# Mouse melanoma allograft tumors in C57BL/6 mice: Ndufs4 knockout versus non-targeting control [1-260 of 1565]

NDUFS4 is an accessory subunit of mitochondrial respiratory complex I (NADH:ubiquinone oxidoreductase) and is needed for the complex to assemble and work properly. Mouse melanoma cells with Ndufs4 deleted, or carrying a non-targeting guide as a control, were grown as allograft tumors in immunocompetent C57BL/6 mice. Whole tumors were lysed, so the samples contain host stromal and immune cells as well as the melanoma cells.

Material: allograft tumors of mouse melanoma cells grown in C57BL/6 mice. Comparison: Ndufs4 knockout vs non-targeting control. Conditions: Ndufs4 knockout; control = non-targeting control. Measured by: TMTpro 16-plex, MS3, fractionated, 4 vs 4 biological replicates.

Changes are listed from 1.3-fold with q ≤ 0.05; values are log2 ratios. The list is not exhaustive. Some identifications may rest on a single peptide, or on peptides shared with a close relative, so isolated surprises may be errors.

Of 7808 proteins tested, 767 were higher and 798 lower in “Ndufs4 knockout” than in “control”.

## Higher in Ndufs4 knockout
- Cdh10 – Cadherin-10 [P70408]; +3.0, 4/4 agree
- Uchl1 – Ubiquitin carboxyl-terminal hydrolase isozyme L1 [Q9R0P9]; +2.6, 4/4 agree
- Mlip – Muscular LMNA-interacting protein [Q5FW52]; +2.1, 4/4 agree
- Tusc3 – Dolichyl-diphosphooligosaccharide--protein glycosyltransferase subunit TUSC3 [Q8BTV1]; +1.8, 4/4 agree
- Bdh1 – D-beta-hydroxybutyrate dehydrogenase, mitochondrial [Q80XN0]; +1.8, 4/4 agree
- Sytl4 – Synaptotagmin-like protein 4 [Q9R0Q1]; +1.7, 4/4 agree
- H2-K1; +1.7, 4/4 agree
- Hmga1 – High mobility group protein HMG-I/HMG-Y [P17095]; +1.7, 4/4 agree
- Tma7 – Translation machinery-associated protein 7 [Q8K003]; +1.5, 4/4 agree
- Ogfod1 – Prolyl 3-hydroxylase OGFOD1 [Q3U0K8]; +1.5, 4/4 agree
- Coq9 – Ubiquinone biosynthesis protein COQ9, mitochondrial [Q8K1Z0]; +1.5, 4/4 agree
- Aass – Alpha-aminoadipic semialdehyde synthase, mitochondrial [Q99K67]; +1.5, 4/4 agree
- Capn6 – Calpain-6 [O35646]; +1.5, 4/4 agree
- Hpgds – Hematopoietic prostaglandin D synthase [Q9JHF7]; +1.4, 4/4 agree
- Upf3a; +1.4, 4/4 agree
- Cttnbp2 – Cortactin-binding protein 2 [B9EJA2]; +1.4, 4/4 agree
- Trp53inp1 – Tumor protein p53-inducible nuclear protein 1 [Q9QXE4]; +1.4, 4/4 agree
- Fau – Ubiquitin-like FUBI-ribosomal protein eS30 fusion protein [P62862]; +1.4, 4/4 agree
- Nlrc5 – Protein NLRC5 [C3VPR6]; +1.4, 4/4 agree
- Gstm7 – Glutathione S-transferase Mu 7 [Q80W21]; +1.3, 4/4 agree
- Aim2 – Interferon-inducible protein AIM2 [Q91VJ1]; +1.3, 4/4 agree
- Aldh7a1 – Alpha-aminoadipic semialdehyde dehydrogenase [Q9DBF1]; +1.3, 4/4 agree
- Dhps – Deoxyhypusine synthase [Q3TXU5]; +1.3, 4/4 agree
- Gpt2 – Alanine aminotransferase 2 [Q8BGT5]; +1.3, 4/4 agree
- Got2 – Aspartate aminotransferase, mitochondrial [P05202]; +1.3, 4/4 agree
- Mt1 – Metallothionein-1 [P02802]; +1.3, 4/4 agree
- Ciapin1 – Anamorsin [Q8WTY4]; +1.3, 4/4 agree
- Cript – Cysteine-rich PDZ-binding protein [O70333]; +1.3, 4/4 agree
- Gnao1 – Guanine nucleotide-binding protein G(o) subunit alpha [P18872]; +1.3, 4/4 agree
- H2-M3; +1.2, 4/4 agree
- Mapt – Microtubule-associated protein tau [P10637]; +1.2, 4/4 agree
- Hmgn3 – High mobility group nucleosome-binding domain-containing protein 3 [Q9DCB1]; +1.2, 4/4 agree
- Thyn1 – Thymocyte nuclear protein 1 [Q91YJ3]; +1.2, 4/4 agree
- Isoc1 – Isochorismatase domain-containing protein 1 [Q91V64]; +1.2, 4/4 agree
- Crip1 – Cysteine-rich protein 1 [P63254]; +1.2, 4/4 agree
- Serpinb9; +1.2, 4/4 agree
- Fabp3 – Fatty acid-binding protein, heart [P11404]; +1.2, 4/4 agree
- Mt2 – Metallothionein-2 [P02798]; +1.1, 4/4 agree
- Slc25a35 – Solute carrier family 25 member 35 [Q5SWT3]; +1.1, 4/4 agree
- Sugp2 – SURP and G-patch domain-containing protein 2 [Q8CH09]; +1.1, 4/4 agree
- Hmgn5 – High mobility group nucleosome-binding domain-containing protein 5 [Q9JL35]; +1.1, 4/4 agree
- Trim47 – E3 ubiquitin-protein ligase TRIM47 [Q8C0E3]; +1.1, 4/4 agree
- Padi2 – Protein-arginine deiminase type-2 [Q08642]; +1.1, 4/4 agree
- Ndufab1 – Acyl carrier protein, mitochondrial [Q9CR21]; +1.1, 4/4 agree
- Alkbh7 – Alpha-ketoglutarate-dependent dioxygenase alkB homolog 7, mitochondrial [Q9D6Z0]; +1.1, 4/4 agree
- Pcsk1n – ProSAAS [Q9QXV0]; +1.1, 4/4 agree
- Pptc7 – Protein phosphatase PTC7 homolog [Q6NVE9]; +1.1, 4/4 agree
- Mndal – Myeloid cell nuclear differentiation antigen-like protein [D0QMC3]; +1.1, 4/4 agree
- Ubqln2 – Ubiquilin-2 [Q9QZM0]; +1.1, 4/4 agree
- Asna1; +1.1, 4/4 agree
- Elmod2 – ELMO domain-containing protein 2 [Q8BGF6]; +1.1, 4/4 agree
- Pde4b; +1.0, 4/4 agree
- Mrpl34 – Large ribosomal subunit protein bL34m [Q99N91]; +1.0, 4/4 agree
- Gm16286; +1.0, 4/4 agree
- Fto – Alpha-ketoglutarate-dependent dioxygenase FTO [Q8BGW1]; +1.0, 4/4 agree
- Slc38a7 – Sodium-coupled neutral amino acid transporter 7 [Q8BWH0]; +1.0, 4/4 agree
- D8Ertd738e – Leydig cell tumor 10 kDa protein homolog [Q8R1F0]; +1.0, 4/4 agree
- Sdhaf2 – Succinate dehydrogenase assembly factor 2, mitochondrial [Q8C6I2]; +1.0, 4/4 agree
- Ndrg4 – Protein NDRG4 [Q8BTG7]; +1.0, 4/4 agree
- Acsf2 – Medium-chain acyl-CoA ligase ACSF2, mitochondrial [Q8VCW8]; +1.0, 4/4 agree
- Dhodh – Dihydroorotate dehydrogenase (quinone), mitochondrial [O35435]; +1.0, 4/4 agree
- Csad – Cysteine sulfinic acid decarboxylase [Q9DBE0]; +1.0, 4/4 agree
- Ampd2 – AMP deaminase 2 [Q9DBT5]; +1.0, 4/4 agree
- Gpr56; +1.0, 4/4 agree
- Ifitm3 – Interferon-induced transmembrane protein 3 [Q9CQW9]; +1.0, 4/4 agree
- CP087; +1.0, 4/4 agree
- Macrod1 – ADP-ribose glycohydrolase MACROD1 [Q922B1]; +1.0, 4/4 agree
- Uhrf2 – E3 ubiquitin-protein ligase UHRF2 [Q7TMI3]; +1.0, 4/4 agree
- Irx5 – Iroquois-class homeodomain protein IRX-5 [Q9JKQ4]; +1.0, 4/4 agree
- Sh3bgrl2 – SH3 domain-binding glutamic acid-rich-like protein 2 [Q8BG73]; +0.9, 4/4 agree
- Csnk2a2 – Casein kinase II subunit alpha' [O54833]; +0.9, 4/4 agree
- Bckdhb – 2-oxoisovalerate dehydrogenase subunit beta, mitochondrial [Q6P3A8]; +0.9, 4/4 agree
- Usp45 – Ubiquitin carboxyl-terminal hydrolase 45 [Q8K387]; +0.9, 4/4 agree
- Pdf – Peptide deformylase, mitochondrial [S4R2K0]; +0.9, 4/4 agree
- Cbr1 – Carbonyl reductase [NADPH] 1 [P48758]; +0.9, 4/4 agree
- Casp12 – Caspase-12 [O08736]; +0.9, 4/4 agree
- Pla2g16; +0.9, 4/4 agree
- Hn1l; +0.9, 4/4 agree
- Auh – Methylglutaconyl-CoA hydratase, mitochondrial [Q9JLZ3]; +0.9, 4/4 agree
- Kifc3 – Kinesin-like protein KIFC3 [O35231]; +0.9, 4/4 agree
- Cycs – Cytochrome c, somatic [P62897]; +0.9, 4/4 agree
- Gm15128 – Predicted gene 15128; +0.9, 4/4 agree
- Paf; +0.9, 4/4 agree
- Mri1 – Methylthioribose-1-phosphate isomerase [Q9CQT1]; +0.9, 4/4 agree
- Acad8 – Isobutyryl-CoA dehydrogenase, mitochondrial [Q9D7B6]; +0.9, 4/4 agree
- Lpcat2 – Lysophosphatidylcholine acyltransferase 2 [Q8BYI6]; +0.9, 4/4 agree
- Map2 – Microtubule-associated protein 2 [P20357]; +0.9, 4/4 agree
- Terf2ip – Telomeric repeat-binding factor 2-interacting protein 1 [Q91VL8]; +0.9, 4/4 agree
- Esrra – Steroid hormone receptor ERR1 [O08580]; +0.9, 4/4 agree
- Gca – Grancalcin [Q8VC88]; +0.9, 4/4 agree
- Dcxr – L-xylulose reductase [Q91X52]; +0.9, 4/4 agree
- Gbas; +0.9, 4/4 agree
- Lsm7 – U6 snRNA-associated Sm-like protein LSm7 [Q9CQQ8]; +0.9, 4/4 agree
- Asrgl1 – Isoaspartyl peptidase/L-asparaginase [Q8C0M9]; +0.9, 4/4 agree
- Ivd – Isovaleryl-CoA dehydrogenase, mitochondrial [Q9JHI5]; +0.9, 4/4 agree
- Sgcd – Delta-sarcoglycan [P82347]; +0.9, 4/4 agree
- Terf2 – Telomeric repeat-binding factor 2 [O35144]; +0.9, 4/4 agree
- Ptrh2 – Peptidyl-tRNA hydrolase 2, mitochondrial [Q8R2Y8]; +0.9, 4/4 agree
- Lama5 – Laminin subunit alpha-5 [Q61001]; +0.9, 4/4 agree
- Fv1 – Friend virus susceptibility protein 1 [P70213]; +0.8, 4/4 agree
- Fam118b – Protein FAM118B [Q8C569]; +0.8, 4/4 agree
- Fam120c – Constitutive coactivator of PPAR-gamma-like protein 2 [Q8C3F2]; +0.8, 4/4 agree
- Nfix – Nuclear factor 1 X-type [P70257]; +0.8, 4/4 agree
- Cab39l – Calcium-binding protein 39-like [Q9DB16]; +0.8, 4/4 agree
- Cmc1 – COX assembly mitochondrial protein homolog [Q9CPZ8]; +0.8, 4/4 agree
- Bcat2 – Branched-chain-amino-acid aminotransferase, mitochondrial [O35855]; +0.8, 4/4 agree
- Dpysl5 – Dihydropyrimidinase-related protein 5 [Q9EQF6]; +0.8, 4/4 agree
- Adh7 – All-trans-retinol dehydrogenase [NAD(+)] ADH7 [Q64437]; +0.8, 4/4 agree
- Dnaja2 – DnaJ homolog subfamily A member 2 [Q9QYJ0]; +0.8, 4/4 agree
- Mtco1 – Cytochrome c oxidase subunit 1 [P00397]; +0.8, 4/4 agree
- Fkbp8 – Peptidyl-prolyl cis-trans isomerase FKBP8 [O35465]; +0.8, 4/4 agree
- Dnph1 – 5-hydroxymethyl-dUMP N-hydrolase [Q80VJ3]; +0.8, 4/4 agree
- Nudt12 – NAD-capped RNA hydrolase NUDT12 [Q9DCN1]; +0.8, 4/4 agree
- Prkcb – Protein kinase C beta type [P68404]; +0.8, 4/4 agree
- Akr1b1 – Aldo-keto reductase family 1 member B1 [P45376]; +0.8, 4/4 agree
- Acot1 – Acyl-coenzyme A thioesterase 1 [O55137]; +0.8, 4/4 agree
- Dnajc11 – DnaJ homolog subfamily C member 11 [Q5U458]; +0.8, 4/4 agree
- Ap1s2 – AP-1 complex subunit sigma-2 [Q9DB50]; +0.8, 4/4 agree
- Inpp1 – Inositol polyphosphate 1-phosphatase [P49442]; +0.8, 4/4 agree
- Mthfd2 – Bifunctional methylenetetrahydrofolate dehydrogenase/cyclohydrolase, mitochondrial [P18155]; +0.8, 4/4 agree
- CP013; +0.8, 4/4 agree
- Ifi203 – Interferon-activable protein 203 [O35368]; +0.8, 4/4 agree
- Mcts2 – Malignant T-cell-amplified sequence 2 [Q9CQ21]; +0.8, 4/4 agree
- Pcdhb2; +0.8, 4/4 agree
- Pitpnc1 – Cytoplasmic phosphatidylinositol transfer protein 1 [Q8K4R4]; +0.8, 4/4 agree
- Pc – Pyruvate carboxylase, mitochondrial [Q05920]; +0.8, 4/4 agree
- Impa1 – Inositol monophosphatase 1 [O55023]; +0.8, 4/4 agree
- Gtl3; +0.8, 4/4 agree
- Kif26b – Kinesin-like protein KIF26B [Q7TNC6]; +0.8, 4/4 agree
- Dpyd – Dihydropyrimidine dehydrogenase [NADP(+)] [Q8CHR6]; +0.8, 4/4 agree

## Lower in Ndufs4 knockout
- Sdk1 [Q3UH53]; -3.5, 4/4 agree
- Ngp [O08692]; -3.2, 4/4 agree
- Ndufs4 [Q9CXZ1]; -3.0, 4/4 agree
- Ca6 [P18761]; -3.0, 4/4 agree
- Nphp1 [Q9QY53]; -2.8, 4/4 agree
- Phyhipl [Q8BGT8]; -2.7, 4/4 agree
- Ltf [P08071]; -2.5, 4/4 agree
- Fam83h [Q148V8]; -2.5, 4/4 agree
- Chil3 [O35744]; -2.5, 4/4 agree
- Ptgds [O09114]; -2.4, 4/4 agree
- Ndufa12 [Q7TMF3]; -2.4, 4/4 agree
- Zdhhc15 [Q8BGJ0]; -2.3, 4/4 agree
- S100a9 [P31725]; -2.2, 4/4 agree
- Mgll [O35678]; -2.1, 4/4 agree
- Arl11 [Q6P3A9]; -1.9, 4/4 agree
- Tyr [P11344]; -1.9, 4/4 agree
- Mpo [P11247]; -1.8, 4/4 agree
- Gfap [P03995]; -1.8, 4/4 agree
- Rpl22l1 [Q9D7S7]; -1.8, 4/4 agree
- Ahr; -1.8, 4/4 agree
- Atp6ap2 [Q9CYN9]; -1.8, 4/4 agree
- Mlph [Q91V27]; -1.8, 4/4 agree
- Dennd2a [Q8C4S8]; -1.8, 4/4 agree
- Ftl1 [P29391]; -1.7, 4/4 agree
- Yipf1 [Q91VU1]; -1.7, 4/4 agree
- Nckap5l [Q6GQX2]; -1.7, 4/4 agree
- Col9a1 [Q05722]; -1.7, 4/4 agree
- Rhox5 [P52651]; -1.7, 4/4 agree
- Plxnc1 [Q9QZC2]; -1.6, 4/4 agree
- Lcn2 [P11672]; -1.6, 4/4 agree
- Sts [P50427]; -1.6, 4/4 agree
- Abcb7 [Q61102]; -1.6, 4/4 agree
- Ttyh2 [Q3TH73]; -1.5, 4/4 agree
- Hmox1 [P14901]; -1.5, 4/4 agree
- S100a8 [P27005]; -1.5, 4/4 agree
- Pbdc1 [Q9D0B6]; -1.5, 4/4 agree
- Ncaph [Q8C156]; -1.5, 4/4 agree
- Enpp2 [Q9R1E6]; -1.5, 4/4 agree
- Cyr61; -1.4, 4/4 agree
- Thbs2 [Q03350]; -1.4, 4/4 agree
- Lpin3 [Q99PI4]; -1.4, 4/4 agree
- Fry [E9Q8I9]; -1.4, 4/4 agree
- Foxo4 [Q9WVH3]; -1.4, 4/4 agree
- OCC1; -1.4, 4/4 agree
- Sulf2 [Q8CFG0]; -1.4, 4/4 agree
- Hpcal1 [P62748]; -1.4, 4/4 agree
- Cxcl10 [P17515]; -1.4, 4/4 agree
- Atrx [Q61687]; -1.4, 4/4 agree
- Gpnmb [Q99P91]; -1.4, 4/4 agree
- Ca9 [Q8VHB5]; -1.4, 4/4 agree
- Dut [Q9CQ43]; -1.4, 4/4 agree
- Gpt [Q8QZR5]; -1.4, 4/4 agree
- Itga9 [B8JK39]; -1.4, 4/4 agree
- Hpse [Q6YGZ1]; -1.3, 4/4 agree
- Gsta4 [P24472]; -1.3, 4/4 agree
- Rlbp1 [Q9Z275]; -1.3, 4/4 agree
- Unc13d [B2RUP2]; -1.3, 4/4 agree
- Epb41l3 [Q9WV92]; -1.3, 4/4 agree
- Kit [P05532]; -1.3, 4/4 agree
- Ncapg; -1.3, 4/4 agree
- Gas7 [Q60780]; -1.3, 4/4 agree
- Hsd17b11 [Q9EQ06]; -1.3, 4/4 agree
- Timp1 [P12032]; -1.3, 4/4 agree
- Gdf15 [Q9Z0J7]; -1.3, 4/4 agree
- F3 [P20352]; -1.3, 4/4 agree
- Uprt [B1AVZ0]; -1.3, 4/4 agree
- Sirpa [P97797]; -1.3, 4/4 agree
- Akr1c13 [Q8VC28]; -1.3, 4/4 agree
- Apoe [P08226]; -1.3, 4/4 agree
- Blvra [Q9CY64]; -1.2, 4/4 agree
- Apof [Q91V80]; -1.2, 4/4 agree
- Tyrp1 [P07147]; -1.2, 4/4 agree
- Sdcbp [O08992]; -1.2, 4/4 agree
- Slc24a5 [Q8C261]; -1.2, 4/4 agree
- Serpina10 [Q8R121]; -1.2, 4/4 agree
- Itga4 [Q00651]; -1.2, 4/4 agree
- Stx3 [Q64704]; -1.2, 4/4 agree
- Napsa [O09043]; -1.2, 4/4 agree
- Chic1 [Q8CBW7]; -1.1, 4/4 agree
- Chmp1b2 [Q9CQD4]; -1.1, 4/4 agree
- Pdpn [Q62011]; -1.1, 4/4 agree
- Disp1 [Q3TDN0]; -1.1, 4/4 agree
- Arsg [Q3TYD4]; -1.1, 4/4 agree
- Pid1 [Q3UBG2]; -1.1, 4/4 agree
- Fgb [Q8K0E8]; -1.1, 4/4 agree
- Clu [Q06890]; -1.1, 4/4 agree
- Adm [P97297]; -1.1, 4/4 agree
- Brwd3 [A2AHJ4]; -1.1, 4/4 agree
- Rab17 [P35292]; -1.1, 4/4 agree
- Mgat4a [Q812G0]; -1.1, 4/4 agree
- Proz [Q9CQW3]; -1.1, 4/4 agree
- Ero1l; -1.1, 4/4 agree
- Bnip3 [O55003]; -1.1, 4/4 agree
- C1sa; -1.1, 4/4 agree
- Osgin1 [Q8VC10]; -1.1, 4/4 agree
- Plcg2 [Q8CIH5]; -1.1, 4/4 agree
- Vtn [P29788]; -1.1, 4/4 agree
- Pde3a [Q9Z0X4]; -1.1, 4/4 agree
- Cdc42ep5 [Q9Z0X0]; -1.1, 4/4 agree
- Filip1 [Q9CS72]; -1.1, 4/4 agree
- Hebp1 [Q9R257]; -1.1, 4/4 agree
- Bdh2 [Q8JZV9]; -1.1, 4/4 agree
- Apon; -1.1, 4/4 agree
- Secisbp2l [Q6A098]; -1.1, 4/4 agree
- Fads2 [Q9Z0R9]; -1.1, 4/4 agree
- Atp7a [Q64430]; -1.1, 4/4 agree
- Fam49a; -1.0, 4/4 agree
- Pstpip1 [P97814]; -1.0, 4/4 agree
- Pja1 [O55176]; -1.0, 4/4 agree
- Tnfrsf11b [O08712]; -1.0, 4/4 agree
- Ikbip [Q9DBZ1]; -1.0, 4/4 agree
- Myl6 [Q60605]; -1.0, 4/4 agree
- Cited1 [P97769]; -1.0, 4/4 agree
- Hip1r [Q9JKY5]; -1.0, 4/4 agree
- Tmem56; -1.0, 4/4 agree
- C4b [P01029]; -1.0, 4/4 agree
- Ggt1 [Q60928]; -1.0, 4/4 agree
- Pgk1 [P09411]; -1.0, 4/4 agree
- Tmem176a [Q9DCS1]; -1.0, 4/4 agree
- S100a16 [Q9D708]; -1.0, 4/4 agree
- L1td1 [Q587J6]; -1.0, 4/4 agree
- Tmem106c [Q80VP8]; -1.0, 4/4 agree
- Trappc6a [Q78XR0]; -1.0, 4/4 agree
- Adam23 [Q9R1V7]; -1.0, 4/4 agree
- Ndufa7 [Q9Z1P6]; -1.0, 4/4 agree
- Plod2 [Q9R0B9]; -1.0, 4/4 agree
- Skt [A2AQ25]; -1.0, 4/4 agree
- Cubn [Q9JLB4]; -1.0, 4/4 agree
- Wipf3 [P0C7L0]; -1.0, 4/4 agree
- Nptxr [Q99J85]; -1.0, 4/4 agree

The MHC class I heavy chain H2-K1 is higher in knockout tumors, together with NLRC5, the transcriptional activator of MHC class I genes, and the interferon-inducible sensor AIM2. This points to increased antigen presentation. The complex I subunit Ndufa12 falls along with Ndufs4, as expected when the complex is destabilized, while neutrophil proteins (Ngp, Ltf, Chil3, S100a9, Mpo) are lower, probably reflecting a change in host infiltrate rather than in the tumor cells; the knockout line may also be a single clone, so some large isolated changes such as Cdh10 or Sdk1 could be clonal rather than caused by loss of Ndufs4.